## JEM1 (DnaJ-like chaperone JEM1) in Saccharomyces cerevisiae

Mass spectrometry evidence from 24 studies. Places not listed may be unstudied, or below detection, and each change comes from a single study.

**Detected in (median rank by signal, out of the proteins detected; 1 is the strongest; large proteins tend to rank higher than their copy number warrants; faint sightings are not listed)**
meiotic cells | #1200 of 2600 (1 study)
cultured cells | #2200 of 3800 (16 studies, middle half 1600 to 2500)

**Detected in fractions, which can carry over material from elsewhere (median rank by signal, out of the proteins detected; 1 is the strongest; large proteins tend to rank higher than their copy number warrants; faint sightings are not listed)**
cultured cells, 6,000 g pellet | #640 of 4000 (1 study)
cultured cells, 1,000 g pellet | #820 of 3900 (1 study)
cultured cells, 12,000 g pellet | #870 of 3600 (1 study)
cultured cells, 3,000 g pellet | #920 of 3900 (1 study)
cultured cells, chromatin | #1000 of 4000 (1 study)

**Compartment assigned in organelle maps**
endoplasmic reticulum | yeast cells

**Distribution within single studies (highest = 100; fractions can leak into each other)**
fractions of cultured cells: ER membranes, Rtn1 immunoisolation 100, crude membranes 16, whole 7, carbonate-washed membranes 5
fractions of cultured cells: 6,000 g pellet 100, 1,000 g pellet 75, 3,000 g pellet 73, 12,000 g pellet 53, down to 24,000 g pellet 5

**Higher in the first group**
tunicamycin (4 h) vs untreated — wild-type Saccharomyces cerevisiae cells grown in SCD medium — 14× (n=4)
tunicamycin (2 h) vs untreated — wild-type Saccharomyces cerevisiae cells grown in SCD medium — 4× (n=4)
rpn4 deletion vs wild type, both untreated — wild-type Saccharomyces cerevisiae cells grown in SCD medium — 1.7× (n=4)
tunicamycin (4 h) vs untreated, in rpn4 deletion cells — wild-type Saccharomyces cerevisiae cells grown in SCD medium — 5× (n=4)
37 °C for 60 min vs 25 °C, Hsf1-depleted Msn2/4-deleted cells — Saccharomyces cerevisiae cells — quantified only in Mutant pellet 37C (n=3)
Hsf1 depletion with Msn2/Msn4 deletion vs wild type, at 37 °C for 60 min — Saccharomyces cerevisiae cells — 2.3× (n=3)
8 mM DTT (2 h) vs untreated — whole-cell homogenate of Saccharomyces cerevisiae (strain SSY122) cells grown in SCD medium — 7.9× (n=3)
2 ug/ml tunicamycin (3 h) vs untreated — whole-cell homogenate of Saccharomyces cerevisiae (strain SSY122) cells grown in SCD medium — 14× (n=3)
prior heat shock vs no heat shock, 1 h glucose starvation — haploid Saccharomyces cerevisiae cells grown in SCD medium — 1.6× (n=4)
prior heat shock vs no heat shock, 20 h glucose starvation — haploid Saccharomyces cerevisiae cells grown in SCD medium — 1.6× (n=4)
37 °C vs 23 °C in wild type — mitochondria isolated from Saccharomyces cerevisiae YPH499 cells — 1.6× (n=4)

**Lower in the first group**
nitrogen limitation (C/N 30) vs carbon limitation — Saccharomyces cerevisiae chemostat cultures at dilution rate 0.2 per hour — 1.5× (n=2)
nitrogen limitation (C/N 50) vs carbon limitation — Saccharomyces cerevisiae chemostat cultures at dilution rate 0.2 per hour — 1.7× (n=2)
nitrogen limitation (C/N 115) vs carbon limitation — Saccharomyces cerevisiae chemostat cultures at dilution rate 0.2 per hour — 1.7× (n=2)

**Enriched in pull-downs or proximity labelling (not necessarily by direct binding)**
FLAG-tagged Jlp2 pull-down vs HA-tagged Jlp2 control — anti-FLAG pull-downs from Saccharomyces cerevisiae cells — 5.9× (n=4)